TK1, Thymidine kinase, cytosolic in Homo sapiens (entries 1 to 242 of 726)

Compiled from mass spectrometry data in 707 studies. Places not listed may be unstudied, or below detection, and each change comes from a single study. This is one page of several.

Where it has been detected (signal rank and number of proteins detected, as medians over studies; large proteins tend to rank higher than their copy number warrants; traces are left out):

MelJuSo cells; rank 300 of 6700 (1 study)
HMEC-1 cells; rank 310 of 3300 (1 study)
HEL cells; rank 460 of 5500 (1 study)
HEK293A cells; rank 540 of 4400 (1 study)
LX-2 cells; rank 760 of 7300 (2 studies, 630 to 900)
HLE-B3 cells; rank 630 of 4600 (1 study)
SW1990 cells; rank 790 of 7000 (1 study)
BEAS-2B cells; rank 700 of 5100 (2 studies, 500 to 890)
MDA-MB-231-LM2 cells; rank 760 of 5600 (1 study)
OECM-1 cells; rank 860 of 6700 (1 study)
QBI-293 cells; rank 880 of 7000 (1 study)
SCaBER cells; rank 790 of 5400 (1 study)
EBC-1 cells; rank 930 of 7100 (1 study)
AC16 cells (Homo sapiens with Severe acute respiratory syndrome coronavirus 2); rank 730 of 4400 (1 study)
HMC3 cells; rank 1000 of 8100 (2 studies, 170 to 1900)
SaOS-2 cells; rank 970 of 7000 (1 study)
pancreatic stellate cells; rank 780 of 4200 (1 study)
DU145 cells; rank 990 of 6200 (2 studies, 690 to 1300)
LP-1 cells; rank 1100 of 8100 (1 study)
OVCAR-8 cells; rank 980 of 6000 (3 studies, 630 to 2400)
U2OS cells; rank 890 of 5000 (19 studies, middle half 670 to 1300)
BLM cells; rank 1100 of 7700 (1 study)
EGI-1 cells; rank 980 of 5800 (1 study)
A549-ACE2 cells (Homo sapiens with Severe acute respiratory syndrome-related coronavirus); rank 990 of 5700 (1 study)
HUVEC-CS cells; rank 1000 of 5900 (1 study)
colon cancer cells; rank 1100 of 6100 (1 study)
Kasumi-1 cells; rank 900 of 4500 (3 studies, 890 to 1700)
AC16 cells; rank 1100 of 6500 (2 studies, 910 to 1300)
MD55A3 cells; rank 1300 of 7700 (1 study)
PEO1 cells; rank 1200 of 6300 (1 study)
lymphoma cell lines; rank 1400 of 9100 (1 study)
PNT1A cells; rank 1100 of 5300 (1 study)
SEM cells; rank 1300 of 8100 (1 study)
A549 cells (Homo sapiens with Influenza B virus); rank 1100 of 5300 (1 study)
SK-BR-3 cells; rank 1100 of 5600 (3 studies, 550 to 1800)
HK-2 cells (Homo sapiens with Severe acute respiratory syndrome coronavirus 2); rank 1000 of 4300 (1 study)
1321N1 cells; rank 1600 of 11000 (1 study)
WPMY-1 cells; rank 880 of 3100 (1 study)
MO3.13 cells; rank 900 of 3200 (1 study)
NCI-H1650 cells; rank 950 of 3300 (1 study)
MEL202 R625G-DEG cells; rank 1500 of 7900 (1 study)
CD8+ T cells; rank 900 of 2900 (1 study)
ACHN cells; rank 980 of 3400 (1 study)
Panc 10.05 cells; rank 1200 of 5500 (1 study)
Caki-2 cells; rank 780 of 2100 (2 studies, 530 to 1000)
1BR3-hTERT cells; rank 1500 of 7400 (1 study)
K562 cells; rank 1300 of 6000 (22 studies, middle half 1000 to 1700)
NIH:OVCAR-3 cells; rank 1200 of 4900 (1 study)
HFFF2 cells (Homo sapiens with Human betaherpesvirus 5); rank 1400 of 6800 (1 study)
TIG-3 cells; rank 1400 of 6700 (1 study)
A431/CCKBR cells; rank 1100 of 3500 (1 study)
Caki-1 cells; rank 850 of 2300 (2 studies, 670 to 1000)
A1847 cells; rank 1200 of 4400 (1 study)
A673 cells; rank 1400 of 5900 (2 studies, 1200 to 1600)
HaCaT cells; rank 1400 of 5800 (5 studies, 990 to 2500)
H460 cells; rank 1500 of 6500 (1 study)
ML-2 cells; rank 1400 of 5800 (1 study)
HCT116 cells; rank 1400 of 5600 (30 studies, middle half 1200 to 1900)
H1299 cells; rank 1600 of 7300 (3 studies, 1300 to 5000)
HaCaT cells (Homo sapiens with Human alphaherpesvirus 1); rank 1400 of 5800 (1 study)
SNU-387 cells; rank 1500 of 6300 (2 studies, 800 to 2200)
UT-7 cells; rank 1500 of 5900 (1 study)
JJN-3 cells; rank 1800 of 8400 (1 study)
KG-1 cells; rank 1500 of 6000 (1 study)
OVCAR-3 cells; rank 1600 of 7300 (3 studies, 1200 to 2000)
HT-29 cells; rank 1600 of 7100 (6 studies, 710 to 2300)
T-ALL cells; rank 1700 of 7500 (1 study)
Panc-1 cells; rank 1600 of 6600 (5 studies, 1000 to 1900)
OPM-2 cells; rank 1800 of 8100 (1 study)
SW620 cells; rank 1600 of 6500 (5 studies, 1500 to 3100)
AGS cells; rank 1400 of 5300 (3 studies, 1400 to 2500)
MDA-MB-468 cells; rank 1500 of 5600 (5 studies, 970 to 2100)
T24 cells; rank 1800 of 7700 (2 studies, 1400 to 2200)
podocytes; rank 1000 of 2700 (2 studies, 920 to 1100)
THP-1 cells; rank 1500 of 5500 (14 studies, middle half 1300 to 2200)
ChiPS4 cells; rank 1300 of 3900 (1 study)
ALL-SIL cells; rank 1200 of 3300 (1 study)
mammary xenograft tumor (Homo sapiens with Mus musculus); rank 1800 of 8100 (1 study)
cancer cell lines; rank 1700 of 6900 (2 studies, 1100 to 2300)
LNCaP cells; rank 1600 of 6300 (4 studies, 1500 to 2400)
HPAC cells; rank 1400 of 4300 (2 studies)
Ewing sarcoma cells; rank 1800 of 7300 (1 study)
OV81.2 cells; rank 1800 of 7200 (1 study)
THP-1 cells (Homo sapiens with Semliki Forest virus); rank 1500 of 4900 (1 study)
HFE cells; rank 890 of 1700 (1 study)
SKM-1 cells; rank 1700 of 6000 (1 study)
Huh7 cells; rank 1900 of 7600 (7 studies, 1600 to 4800)
RS4;11 cells; rank 1700 of 5800 (1 study)
HCCLM3 cells; rank 1700 of 5800 (1 study)
trophectoderm-like cells; rank 2000 of 8600 (1 study)
A431 cells; rank 1700 of 6200 (4 studies, 710 to 3200)
HL-60 cells; rank 1700 of 5500 (4 studies, 1300 to 2800)
SW480 cells; rank 1800 of 6700 (8 studies, middle half 1200 to 2200)
astrocytes; rank 1100 of 2400 (1 study)
NCI-H1975 cells; rank 2000 of 7900 (1 study)
PC-3 cells; rank 1800 of 6400 (9 studies, middle half 1500 to 2500)
OCI-Ly1 cells; rank 2000 of 7900 (1 study)
A549 cells (Homo sapiens with Human adenovirus C serotype 5); rank 1700 of 5600 (1 study)
SCC13 cells; rank 1500 of 4400 (1 study)
bladder cancer cell lines; rank 1600 of 4900 (1 study)
NCI-H23 cells; rank 1700 of 5400 (2 studies, 560 to 2900)
UM-UC-3 cells; rank 1500 of 4100 (2 studies, 1400 to 1600)
NCI-H660 cells; rank 2300 of 9500 (1 study)
CaOV3 cells; rank 1700 of 5000 (1 study)
Ramos cells; rank 1800 of 5500 (4 studies, 1000 to 3400)
bone marrow stromal stem cells; rank 1400 of 3700 (1 study)
HEL92.1.7 cells; rank 1800 of 5800 (1 study)
CD8+ CAR-T cells; rank 1900 of 6400 (1 study)
SCC61 cells; rank 1400 of 3300 (1 study)
786-O cells; rank 1000 of 1900 (2 studies, 980 to 1100)
NALM-6 cells; rank 2200 of 8100 (1 study)
PL45 cells; rank 1200 of 2500 (1 study)
MM.1S cells; rank 1800 of 5600 (8 studies, middle half 1600 to 2200)
OVSAHO cells; rank 1700 of 5000 (1 study)
H441 cells; rank 2200 of 7700 (2 studies, 1200 to 3200)
fibroblasts; rank 2100 of 7500 (2 studies, 1600 to 2600)
pluripotent stem cells; rank 1900 of 5600 (1 study)
MCF-7 cells; rank 1800 of 5200 (26 studies, middle half 1300 to 2300)
NUGC cells; rank 1200 of 2200 (1 study)
MV4-11 cells; rank 2000 of 6300 (6 studies, 1200 to 3300)
IMR-90 cells; rank 2200 of 7500 (1 study)
LS174T cells; rank 1700 of 4700 (2 studies, 1600 to 1900)
SNU-423 cells; rank 2000 of 6600 (1 study)
DLD-1 cells; rank 1600 of 4200 (8 studies, middle half 1300 to 1900)
SK-N-BE(2) cells (Homo sapiens with Human alphaherpesvirus 3); rank 1900 of 5600 (1 study)
BT-474 cells; rank 1900 of 5800 (4 studies, 1500 to 2600)
induced pluripotent stem cells; rank 2200 of 7700 (15 studies, middle half 1700 to 2300)
HEK293T cells; rank 1900 of 5700 (34 studies, middle half 1500 to 2200)
fibroblasts (Homo sapiens with human cytomegalovirus); rank 2100 of 6600 (1 study)
MDA-MB-415 cells; rank 1600 of 4000 (1 study)
iPSC-derived cardiomyocyte differentiation culture; rank 1700 of 4400 (1 study)
hCMEC/D3 cells; rank 1900 of 5500 (2 studies, 1700 to 2000)
U251 cells; rank 1900 of 5400 (3 studies, 1500 to 2100)
LPS141 cells; rank 2100 of 6600 (1 study)
MIA PaCa-2 cells; rank 2000 of 5600 (8 studies, middle half 1600 to 2400)
T47D cells; rank 2000 of 5700 (4 studies, 1100 to 2900)
PANC-1 and stellate cell co-culture; rank 1200 of 2200 (1 study)
MDA-MB-231 cells; rank 1800 of 4900 (27 studies, middle half 1400 to 2500)
SKOV3-IP1 cells; rank 2100 of 6300 (1 study)
BJ-5ta cells; rank 2100 of 6400 (1 study)
LNCaP-abl cells; rank 1200 of 1900 (1 study)
SK-MEL-147 cells; rank 2400 of 8000 (1 study)
PL-21 cells; rank 2000 of 5700 (1 study)
ABC-1 cells; rank 1500 of 3300 (1 study)
JSQ-3 cells; rank 1500 of 3300 (1 study)
CCRF-CEM cells; rank 1600 of 3600 (1 study)
A-498 cells; rank 2000 of 5300 (2 studies, 1100 to 2800)
HFFF-TERT fibroblasts (Homo sapiens with Vaccinia virus); rank 2300 of 6900 (2 studies, 1500 to 3000)
Ishikawa cells; rank 2000 of 5400 (2 studies, 800 to 3200)
prostate cancer cells; rank 2300 of 7100 (3 studies, 260 to 3200)
cultured cancer cells; rank 2500 of 8300 (1 study)
MRC-5 cells; rank 1600 of 3500 (1 study)
LN-229 cells; rank 1500 of 2900 (1 study)
LN-18 cells; rank 1300 of 2300 (1 study)
tumor pericytes; rank 2000 of 5600 (1 study)
A549-ACE2 cells; rank 2100 of 5700 (3 studies, 900 to 3200)
JHOC-5 cells; rank 2300 of 6900 (2 studies, 2000 to 2600)
HAP1 cells; rank 2300 of 7000 (10 studies, middle half 1900 to 2700)
KM12C cells; rank 2300 of 6800 (1 study)
HEK293 cells; rank 2200 of 6500 (40 studies, middle half 1600 to 3100)
HPB-ALL cells; rank 1600 of 3200 (1 study)
MFM223 and MDA-MB-231 cells; rank 2300 of 6900 (1 study)
triple-negative breast cancer cells; rank 1300 of 2300 (1 study)
KM12 cells; rank 2100 of 5500 (2 studies, 1700 to 2400)
embryonic stem cells; rank 2600 of 8100 (4 studies, 2000 to 4600)
A549 cells (Homo sapiens with Severe acute respiratory syndrome coronavirus 2); rank 1800 of 4100 (4 studies, 1200 to 2300)
luminal progenitor cells; rank 2200 of 5800 (1 study)
ECRF24 cells; rank 1600 of 3300 (1 study)
T cells; rank 1800 of 4100 (4 studies, 1000 to 2200)
SNU-C5 cells (Homo sapiens with Escherichia coli); rank 2700 of 9100 (1 study)
PEER cells; rank 1700 of 3400 (1 study)
C-28/I2 cells; rank 1800 of 3800 (1 study)
HEK293 Flp-In cells; rank 2600 of 8400 (1 study)
Flp-In 293 cells; rank 2500 of 7700 (1 study)
mammary epithelial and breast cancer cell lines; rank 1900 of 4300 (1 study)
U-87 MG cells; rank 2600 of 7900 (2 studies, 2000 to 3200)
SNU-C5 cells; rank 2600 of 8000 (1 study)
U1 cells (Homo sapiens with Human immunodeficiency virus 1); rank 2400 of 6400 (1 study)
glioblastoma cells; rank 2700 of 8700 (2 studies, 1700 to 3800)
293T cells (Homo sapiens with Severe acute respiratory syndrome coronavirus 2); rank 2600 of 7600 (1 study)
A2780 cells; rank 2500 of 7300 (3 studies, 1900 to 2900)
MOLM-13 cells; rank 2600 of 7600 (2 studies, 2200 to 3000)
SeAx cells; rank 1700 of 3500 (1 study)
OCI-AML3 cells; rank 2000 of 4300 (3 studies, 790 to 2400)
LOUCY cells; rank 1800 of 3600 (1 study)
KYSE-270 cells; rank 2700 of 8300 (1 study)
SUM159PT cells; rank 2200 of 5600 (5 studies, 1500 to 4400)
92-1 cells; rank 1600 of 2900 (1 study)
SK-N-BE(2) cells; rank 2400 of 6600 (2 studies, 2400 to 2500)
AML cells; rank 2400 of 6200 (2 studies, 1600 to 3200)
BT-20 cells; rank 2400 of 6000 (2 studies, 2100 to 2600)
BxPC-3 cells; rank 1600 of 2900 (2 studies, 1100 to 2200)
foreskin fibroblasts; rank 2100 of 4900 (2 studies, 730 to 3500)
KM12SM cells; rank 2500 of 6700 (1 study)
NCI-H929 cells; rank 2800 of 8500 (1 study)
A549 cells (Homo sapiens with Influenza A virus); rank 2600 of 7100 (4 studies, 1400 to 4700)
Hep3B2.1-7 cells; rank 2500 of 6600 (1 study)
OE33 cells; rank 2100 of 4600 (2 studies, 2000 to 2100)
HFE145 cells; rank 1500 of 2400 (1 study)
KG-1a cells; rank 2400 of 6000 (1 study)
hTERT RPE-1 cells; rank 2700 of 7800 (2 studies, 1900 to 3600)
A549 cells; rank 2500 of 6300 (23 studies, middle half 1800 to 2700)
HFF-1 cells (Homo sapiens with Human betaherpesvirus 5); rank 2200 of 5100 (1 study)
AsPC-1 cells; rank 2300 of 5300 (2 studies, 2100 to 2500)
RPMI-8226 cells; rank 2500 of 6200 (2 studies, 1800 to 3100)
A549-ACE2 cells (Homo sapiens with Severe acute respiratory syndrome coronavirus 2); rank 2400 of 5700 (3 studies, 1100 to 3600)
CD4+ T cells; rank 2800 of 7700 (2 studies, 1900 to 3700)
fibroblasts (Homo sapiens with Murine respirovirus); rank 2700 of 7300 (1 study)
MOLT-4 cells; rank 2500 of 6100 (1 study)
Huh7 cells (Homo sapiens with Severe acute respiratory syndrome coronavirus 2); rank 2400 of 5900 (2 studies, 1400 to 3400)
SK-MEL-28 cells; rank 3300 of 11000 (1 study)
HFFF-TERT fibroblasts; rank 2600 of 6900 (2 studies, 1700 to 3600)
293T cells; rank 2800 of 7600 (1 study)
RPTEC/TERT1 cells; rank 1800 of 3300 (2 studies, 1600 to 2100)
HPDE cells; rank 1600 of 2500 (1 study)
MM6 cells; rank 2500 of 5900 (1 study)
COR-L24 cells; rank 3000 of 8500 (1 study)
Burkitt lymphoma tumor; rank 2200 of 4900 (1 study)
GP2d cells; rank 2500 of 6200 (1 study)
gastric cancer cell lines; rank 2800 of 7500 (1 study)
Caco-2 cells (Homo sapiens with Severe acute respiratory syndrome coronavirus 2); rank 2300 of 4900 (3 studies, 1800 to 2700)
cervical squamous cell carcinoma cells; rank 2600 of 6300 (1 study)
NCI-H292 cells; rank 2500 of 6000 (1 study)
glioma stem cells; rank 3000 of 8500 (2 studies)
HT-1080 cells; rank 2900 of 8200 (3 studies, 2000 to 3400)
acute myeloid leukemia cells; rank 2100 of 4300 (1 study)
MEG-01 cells; rank 2800 of 7400 (1 study)
LS180 cells; rank 3400 of 11000 (1 study)
MCF7 and T47D cells; rank 2800 of 7400 (1 study)
SK-OV-3 cells; rank 2300 of 4900 (1 study)
HepG2 cells; rank 2800 of 7000 (14 studies, middle half 2100 to 3300)
hTERT-BJ-5ta fibroblasts; rank 1600 of 2300 (1 study)
DKFZ-BT66 cells; rank 2500 of 5700 (1 study)
KMS-34 cells; rank 2300 of 4700 (1 study)
SW48 cells; rank 1900 of 3400 (1 study)
SK-MEL-239 cells; rank 2300 of 4700 (1 study)
SIG-M5 cells; rank 2600 of 5800 (1 study)
NCI-H1568 cells; rank 2900 of 7200 (1 study)
Mono-Mac-6 cells; rank 2600 of 6000 (1 study)
SK-MEL-2 cells; rank 2800 of 6600 (1 study)
Capan-2 cells; rank 2100 of 3700 (2 studies, 1200 to 2900)
Calu-3 cells (Homo sapiens with Severe acute respiratory syndrome coronavirus 2); rank 2900 of 7400 (4 studies, 800 to 3000)